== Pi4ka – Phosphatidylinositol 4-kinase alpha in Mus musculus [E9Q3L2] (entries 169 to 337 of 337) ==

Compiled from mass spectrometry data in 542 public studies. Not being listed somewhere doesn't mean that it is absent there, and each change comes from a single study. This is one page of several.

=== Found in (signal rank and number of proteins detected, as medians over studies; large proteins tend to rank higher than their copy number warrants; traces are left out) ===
• hippocampal CA pyramidal cell layer	no. 2200 of 3800 (1 study)
• full-grown oocytes	no. 2300 of 4200 (1 study)
• LLC cells	no. 2700 of 5500 (1 study)
• large intestine	no. 3100 of 7300 (1 study)
• C2C12 cells	no. 2800 of 6100 (2 studies, 2300 to 3400)
• Hoxb8-derived macrophages	no. 2600 of 5100 (2 studies, 2400 to 2900)
• dentate gyrus granule cell layer	no. 2200 of 3700 (1 study)
• intestinal epithelial cells	no. 3200 of 7300 (1 study)
• astrocytes	no. 3100 of 6800 (2 studies, 2700 to 3600)
• LM3 cells	no. 2900 of 5800 (1 study)
• thymus	no. 3400 of 7900 (2 studies, 3200 to 3600)
• stomach	no. 3400 of 7700 (3 studies, 2200 to 4500)
• IMG microglial cells	no. 3400 of 7700 (2 studies, 3300 to 3500)
• small intestine	no. 3100 of 6000 (2 studies, 2800 to 3300)
• diaphragm	no. 3100 of 6100 (1 study)
• neocortex	no. 2900 of 5100 (1 study)
• small intestine epithelium	no. 2800 of 4900 (1 study)
• peritoneal macrophages	no. 3400 of 6800 (1 study)
• embryonic fibroblasts	no. 3400 of 6800 (11 studies, middle half 2700 to 3700)
• preMegE bone marrow progenitors	no. 2700 of 4200 (1 study)
• BMA3.1A7 cells	no. 3100 of 5500 (1 study)
• cortico-hippocampal neurons	no. 2500 of 3800 (1 study)
• preCFU-E bone marrow progenitors	no. 2700 of 4400 (1 study)
• gastruloids	no. 2900 of 5000 (1 study)
• cecum	no. 2700 of 4200 (1 study)
• hepatoma cells	no. 3800 of 8600 (1 study)
• nucleus pulposus	no. 2700 of 4300 (1 study)
• immortalized bone marrow-derived macrophages	no. 3000 of 5100 (3 studies, 2400 to 3100)
• oocytes	no. 2900 of 4700 (2 studies, 2300 to 3500)
• embryo	no. 3100 of 5400 (2 studies, 2900 to 3400)
• cancer-associated fibroblasts	no. 3200 of 5500 (1 study)
• J774A.1 cells	no. 3300 of 5900 (1 study)
• MEF cells	no. 3100 of 5100 (1 study)
• somites	no. 3800 of 7500 (1 study)
• spinal cord stem cell cultures	no. 3100 of 4900 (1 study)
• forebrain excitatory neurons	no. 3000 of 4700 (1 study)
• RAW264.7 cells	no. 3200 of 5300 (3 studies, 3000 to 3300)
• marginal zone B cells	no. 3100 of 4900 (1 study)
• splenic marginal zone B cells	no. 3100 of 4900 (1 study)
• head	no. 3400 of 5800 (1 study)
• bone marrow monocytes	no. 2900 of 4100 (1 study)
• calvarial osteoblasts	no. 3200 of 4800 (1 study)
• mIMCD3 cells	no. 3500 of 5500 (1 study)
• hematopoietic progenitor cells	no. 3900 of 6600 (1 study)
• anterior presomitic mesoderm	no. 4100 of 7500 (1 study)
• mast cells	no. 3900 of 6600 (1 study)
• skin fibroblasts	no. 3600 of 5400 (1 study)
• cultured microglia	no. 4100 of 7000 (1 study)
• BV-2 cells	no. 3900 of 6200 (3 studies, 2700 to 4000)
• intestine	no. 4600 of 8000 (1 study)
• lung adenocarcinoma cells	no. 3900 of 5500 (1 study)
• pancreatic cancer cells	no. 4400 of 7100 (1 study)
• posterior presomitic mesoderm	no. 4600 of 7400 (1 study)
• CGR8 cells	no. 4200 of 6000 (1 study)
• pluripotent stem cells	no. 4900 of 7000 (1 study)

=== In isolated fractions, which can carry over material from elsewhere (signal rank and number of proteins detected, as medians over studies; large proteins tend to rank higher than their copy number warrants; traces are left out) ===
• dermal microvascular endothelial cells, extracellular vesicles	no. 63 of 3300 (1 study)
• brain, membranes	no. 78 of 3900 (3 studies, 61 to 810)
• T-cell blasts, T-cell immunological synaptosomes	no. 150 of 3300 (1 study)
• brain, synaptic vesicles	no. 180 of 3100 (1 study)
• cerebral cortex, synaptoneurosomes	no. 270 of 5500 (2 studies, 140 to 400)
• prefrontal cortex, synaptic membranes	no. 220 of 3100 (1 study)
• cerebral cortex, synaptosomes	no. 330 of 6400 (2 studies, 320 to 340)
• brain, synaptoneurosomes	no. 270 of 4300 (1 study)
• hippocampus, synaptic membranes	no. 230 of 2900 (1 study)
• splenic dendritic cells, plasma membrane	no. 160 of 1400 (1 study)
• cerebellum, synaptic membranes	no. 240 of 3000 (1 study)
• T-cell blasts, exosomes	no. 250 of 3100 (1 study)
• hippocampus, synaptosomes	no. 380 of 4800 (5 studies, 310 to 520)
• forebrain, integral membranes	no. 300 of 1900 (1 study)
• brain, synaptosomes	no. 300 of 1800 (1 study)
• striatum synaptosomes, synaptosomes	no. 350 of 2500 (1 study)
• striatum, synaptic membranes	no. 390 of 2700 (2 studies, 230 to 540)
• cytotoxic T cells, extracellular vesicles	no. 250 of 1100 (2 studies, 150 to 350)
• synaptosomes	no. 430 of 3000 (1 study)
• cerebral cortex, synaptic fraction	no. 320 of 1700 (1 study)
• brain, extracellular vesicles	no. 440 of 2900 (2 studies, 280 to 590)
• striatum, synaptosomes	no. 730 of 7800 (1 study)
• MC3T3-E1 cells, matrix vesicles	no. 340 of 1600 (1 study)
• cerebral cortex, cytosol	no. 790 of 8200 (1 study)
• MH-S cells, extracellular vesicles	no. 640 of 4300 (1 study)
• hepatic stellate cells, cytosol	no. 540 of 3100 (1 study)
• hippocampus, cytosol	no. 900 of 7800 (1 study)
• E0771 LM2 cells, plasma membrane	no. 600 of 3300 (1 study)
• heart, membranes	no. 750 of 4900 (1 study)
• brown adipose tissue, mitochondria	no. 730 of 4300 (1 study)
• spinal cord, insoluble fraction	no. 700 of 3800 (1 study)
• brain, mitochondria	no. 610 of 2700 (2 studies, 600 to 620)
• lung, extracellular vesicles	no. 610 of 2600 (1 study)
• bone marrow-derived macrophages, phagosomes	no. 630 of 2100 (1 study)
• inferior colliculus, synaptosome-enriched P2 fraction	no. 1100 of 4700 (1 study)
• frontal cortex, synaptosomes	no. 840 of 2800 (1 study)
• heart left ventricle, soluble fraction	no. 990 of 3800 (1 study)
• retina, membranes	no. 1100 of 4200 (1 study)
• liver, cytoplasm	no. 1700 of 6600 (1 study)
• gonadal white adipocytes, culture medium	no. 2000 of 6900 (1 study)
• bone marrow, membranes	no. 2400 of 8500 (1 study)

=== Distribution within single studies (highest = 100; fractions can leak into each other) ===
• brain 100, kidney 51, liver 42
• BV-2 cells 100, cultured microglia 70, microglia 33
• brain 100, kidney 59, liver 47
• brain 100, lung 40, gonadal adipose tissue 38, subcutaneous white adipose tissue 33, down to liver 15
• dorsal spinal cord 100, paw skin 52, dorsal root ganglion 46, sciatic nerve 34
• fractions of 4T1 cells: small extracellular vesicles 100, blebbisomes 89, large extracellular vesicles 81, motile vesicles 42, down to 2800 g pellet 31

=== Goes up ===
• 4 weeks vs 1 week of age [brain of C57BL/6J mice]: 3.1× (n=9)
• CD3/CD28 stimulation for 48 h vs not stimulated, Foxk1 knockout [CD8+ T cells from wild-type mice]: 1.6× (n=4)
• day 4 neutrophils vs day 0 progenitors, control cells [neutrophils differentiated from mouse Hoxb8 cells for 4 days vs mouse Hoxb8 cell-derived progenitors, before differentiation]: 1.9× (n=3)
• differentiated enterocyte-like state (Wnt inhibition with IWP-2) vs crypt-like state (Wnt stimulation with CHIR99021) [mini-gut organoids grown from mouse Lgr5+ intestinal stem cells in Matrigel]: 2.3× (n=3)
• differentiated (Wnt inhibition, IWP-2) vs crypt-like (Wnt stimulation, CHIR99021) [mini-gut organoids grown in Matrigel from mouse Lgr5+ intestinal stem cells]: 2× (n=3)
• 4 weeks vs 1 week of age [kidney of C57BL/6J mice]: 1.8× (n=10)
• 32 °C vs 37 °C, both in 350 mOsm/l medium [quiescent primary lung fibroblasts from mice, grown to confluence in culture]: 1.3× (n=2)
• Neisseria OMVs (50 µg/mL, 24 h) vs PBS [mouse macrophages in culture]: 1.6× (n=3)
• IFN-γ activation vs resting [phagosomes isolated from RAW264.7 mouse macrophages]: quantified only in IFN-γ (n=3)

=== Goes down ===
• 48 h of epiblast-like cell induction vs untreated [mouse embryonic stem cells (E14TG2a) differentiated towards epiblast-like cells]: 2× (n=4)
• medium from Atg7 knockout adipocytes vs medium from wild type adipocytes, both on high-fat diet [medium conditioned for 24 h by gonadal white adipose tissue adipocytes from high-fat-diet-fed mice]: 2.4× (n=4)
• Pam3CSK4 priming then transfected lipid IVa vs untreated [immortalized bone-marrow-derived macrophages from mice]: 1.8× (n=3)
• unilateral ureteral obstruction vs sham operation [kidney of adult mice]: 2.1× (n=5)
• DEN-induced tumor vs saline-treated liver [mitochondria isolated from liver of adult C3H/HeJ mice]: 3.8× (n=8)
• DEN-induced tumor vs nontumor tissue of DEN-treated mice [mitochondria isolated from liver of adult C3H/HeJ mice]: 2.8× (n=9)
• hepatocyte Tsc1 knockout with RagA GTP vs wild type [livers of adult female mice after 24 h fasting]: 1.4× (n=4)
• IL-4 vs untreated [cultured primary mouse mast cells]: 1.6× (n=4)
• APP NL-G-F knock-in vs wild type, 12 months old [CD11b-positive microglia isolated from cerebrum of mice]: 1.6× (n=3)
• monocytic MDSC vs TAM [purified monocytic myeloid-derived suppressor cells differentiated ex vivo from bone marrow of C57BL/6 mice vs ex vivo differentiated bone marrow-derived myeloid cells of C57BL/6 mice cultured in B16F0-MCSF conditioned medium]: 3.7× (n=3)
• Mfn2 knockout vs control, at 8 weeks [YFP-high sorted Purkinje neurons of mice]: 2.4× (n=3)

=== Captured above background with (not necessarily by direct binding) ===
• astrocyte TurboID endfoot pull-down vs tdTomato control pull-down, both LPS-injected [streptavidin pull-downs of biotinylated proteins from isolated cortical blood vessels of adult mice with astrocyte-specific AAV expression]: 3× (n=3)
• APEX2 labeling vs APEX2-negative control [streptavidin pull-downs from striatum of adult mice with APEX2 expressed in dopaminergic neurons]: 6.9× (n=4)
• APEX2 labeling vs APEX2-negative control [streptavidin pull-downs from ventral midbrain of adult mice with APEX2 expressed in dopaminergic neurons]: 4.5× (n=4)

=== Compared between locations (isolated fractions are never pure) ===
• MoVes vs small EVs [extracellular vesicles from mouse 4T1 breast cancer cells]: 2.1× lower (n=3)
• MoVes vs large EVs [extracellular vesicles from mouse 4T1 breast cancer cells]: 2.2× lower (n=3)
• isolated brain endothelial cells vs full brain tissue [Mus musculus]: 3.1× lower (n=4)
• GFP-positive interneurons vs GFP-negative cells, both sham [Mus musculus]: 3.1× higher (n=6)
• dorsal spinal cord vs dorsal root ganglia [Mus musculus]: 2.2× higher (n=6)
• kidney vs brain [Mus musculus]: 2× lower (n=2)
• kidney vs brain [Mus musculus]: 1.7× lower (n=2)
• liver vs brain [Mus musculus]: 2.4× lower (n=2)
• liver vs brain [Mus musculus]: 2.2× lower (n=2)
• podocytes vs endothelial cells [Mus musculus]: 1.5× lower (n=5)
• right atrium vs right ventricle [heart tissue of mice]: 1.6× lower (n=3)
• TIS vs parental cell lysate [Mus musculus T-cell blasts]: 28× higher (n=3)
• exosomes vs parental cell lysate [Mus musculus T-cell blasts]: 16× higher (n=3)
• TIS vs parental cell lysate [Mus musculus T-cell blasts]: 20× higher (n=3)
• exosomes vs parental cell lysate [Mus musculus T-cell blasts]: 11× higher (n=3)

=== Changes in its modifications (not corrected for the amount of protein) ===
• S1427 phosphorylation (E9Q3L2): pilocarpine-induced status epilepticus vs mock treatment, both 24 h after, diazepam given to both [hippocampus of adult male C57BL/6N mice]: 1.3× higher (n=4)
• S1439 phosphorylation (E9Q3L2): insulin stimulation vs no insulin, both untreated [3T3-L1 adipocytes differentiated in culture from fibroblasts]: 1.8× lower (n=4)
• S1439 phosphorylation (E9Q3L2): insulin (100 nM, 10 min) vs no insulin, in control cells [mouse 3T3-L1 adipocytes differentiated in culture]: 2.3× lower (n=6)
• S1439 phosphorylation (E9Q3L2): insulin (100 nM, 10 min) vs no insulin, in MPQ-treated cells [mouse 3T3-L1 adipocytes differentiated in culture]: 2.2× lower (n=4)
• S1439 phosphorylation (E9Q3L2): chronic insulin vs untreated, both insulin-stimulated [mouse 3T3-L1 adipocytes differentiated in culture]: 1.7× lower (n=4)
• S1439 phosphorylation (E9Q3L2): dexamethasone vs untreated, both insulin-stimulated [mouse 3T3-L1 adipocytes differentiated in culture]: 2.8× higher (n=4); this study has 2 more such comparisons
• S1439 phosphorylation (E9Q3L2): TrkC D240A;D242A knock-in vs wild type [cortex of 4-6 week-old mice]: 1.5× higher (n=4)
• S1439 phosphorylation (E9Q3L2): high KCl (56 mM, 5 min) vs low KCl (5.6 mM, 5 min) [cultured hippocampal neurons from mouse embryos (DIV21)]: 2.1× lower (n=4)
• S1439 phosphorylation (E9Q3L2): day 3 vs day 1 after plating, Erk1 R84S [mouse NIH3T3 cell clones stably expressing human Erk1]: 3× lower (n=3)
• S233 phosphorylation (E9Q3L2): insulin stimulation vs no insulin, both untreated [3T3-L1 adipocytes differentiated in culture from fibroblasts]: 2× higher (n=4)
• S233 phosphorylation (E9Q3L2): insulin (100 nM, 10 min) vs no insulin, in antimycin A-treated cells [mouse 3T3-L1 adipocytes differentiated in culture]: 1.7× higher (n=4)
• S233 phosphorylation (E9Q3L2): chronic insulin vs untreated, both insulin-stimulated [mouse 3T3-L1 adipocytes differentiated in culture]: 2.7× lower (n=4)
• S257 phosphorylation (P42356): 4OHT induction of cRAF-ErT2 (2 h) vs non-induced, both with DMSO [Erk1-knockout, Erk2-null mouse embryonic stem cells expressing analogue-sensitive Erk2 Q103A and inducible cRAF-ErT2]: 1.6× higher (n=3)
• S257 phosphorylation (P42356): 1-NM-PP1 vs DMSO pretreatment, both with 4OHT induction [Erk1-knockout, Erk2-null mouse embryonic stem cells expressing analogue-sensitive Erk2 Q103A and inducible cRAF-ErT2]: 1.6× lower (n=3)
• S260 phosphorylation (E9Q3L2): TNF vs untreated, both insulin-stimulated [mouse 3T3-L1 adipocytes differentiated in culture]: 1.6× lower (n=4)
• S260 phosphorylation (E9Q3L2): JAK2 V617F vs wild-type JAK2, both untreated [mouse Ba/F3 pro-B cells expressing JAK2]: 1.5× lower (n=4)
• S263 phosphorylation (E9Q3L2): TNF vs untreated, both insulin-stimulated [mouse 3T3-L1 adipocytes differentiated in culture]: 1.7× lower (n=4)
• S263 phosphorylation (E9Q3L2): JAK2 V617F vs wild-type JAK2, both untreated [mouse Ba/F3 pro-B cells expressing JAK2]: 1.8× lower (n=4)
• S265 phosphorylation (E9Q3L2): TNF vs untreated, both insulin-stimulated [mouse 3T3-L1 adipocytes differentiated in culture]: 6× lower (n=4)
• S268 phosphorylation (E9Q3L2): ruxolitinib and EPO vs EPO alone, wild-type JAK2 [mouse Ba/F3 pro-B cells expressing JAK2]: 3.3× higher (n=4)
• S268 phosphorylation (E9Q3L2): 32 °C vs 37 °C, both in 350 mOsm/l medium [quiescent primary lung fibroblasts from mice, grown to confluence in culture]: 1.7× higher (n=2)
• S268 phosphorylation (E9Q3L2): day 3 vs day 1 after plating, wild-type Erk1 [mouse NIH3T3 cell clones stably expressing human Erk1]: 2.2× lower (n=3)
• S755 phosphorylation (E9Q3L2): pilocarpine-induced status epilepticus vs mock treatment, both 4 h after, diazepam given to both [hippocampus of adult male C57BL/6N mice]: 1.3× lower (n=4)
• T253 phosphorylation (E9Q3L2): TrkC D240A;D242A knock-in vs wild type [cortex of 4-6 week-old mice]: 1.4× higher (n=4)
• T253 phosphorylation (E9Q3L2): TrkC D240A;D242A knock-in vs wild type [hippocampus of 4-week-old mice]: 1.3× higher (n=4)
• T255 phosphorylation (P42356): 4OHT induction of cRAF-ErT2 (2 h) vs non-induced, both with DMSO [Erk1-knockout, Erk2-null mouse embryonic stem cells expressing analogue-sensitive Erk2 Q103A and inducible cRAF-ErT2]: 1.6× higher (n=3)
• T258 phosphorylation (E9Q3L2): insulin (100 nM, 10 min) vs no insulin, in control cells [mouse 3T3-L1 adipocytes differentiated in culture]: 5.1× higher (n=6)
• Y2098 phosphotyrosine (E9Q3L2): Fgfr2 lacking exon 18 vs full-length Fgfr2 [mouse NMuMG mammary epithelial cells stably expressing the indicated construct]: 3.9× higher (n=3)
• Y700 phosphotyrosine (E9Q3L2): Fgfr2 lacking exon 18 vs full-length Fgfr2 [mouse NMuMG mammary epithelial cells stably expressing the indicated construct]: 3.9× higher (n=3)